**DNM3 (Dynamin 3) in Sus scrofa**

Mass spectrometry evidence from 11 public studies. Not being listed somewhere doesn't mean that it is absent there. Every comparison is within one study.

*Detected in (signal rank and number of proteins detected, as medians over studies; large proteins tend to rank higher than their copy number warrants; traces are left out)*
- cerebral cortex; rank 85 of 4600 (1 study)
- caudate nucleus; rank 120 of 5100 (1 study)
- IPEC-J2 cells; rank 770 of 2000 (1 study)
- IPEC-J2 cells (Sus scrofa with Salmonella enterica); rank 800 of 2100 (1 study)
- pituitary gland; rank 1700 of 6400 (1 study)
- jejunum; rank 1300 of 3500 (1 study)
- stomach pylorus; rank 1200 of 3000 (1 study)
- stomach fundus; rank 1100 of 2400 (1 study)
- sperm; rank 1000 of 1800 (1 study)
- lung; rank 1800 of 4600 (1 study)
- lung; rank 2100 of 6100 (1 study)
- duodenum; rank 1700 of 3500 (1 study)
- proximal colon; rank 1800 of 3500 (1 study)
- distal colon; rank 1800 of 3200 (1 study)
- ileum; rank 1900 of 3300 (1 study)
- liver; rank 2700 of 5600 (1 study)
- pancreas; rank 3500 of 6900 (1 study)
- endometrium; rank 3300 of 5100 (1 study)
- pancreatic ductal organoids; rank 4900 of 8300 (1 study)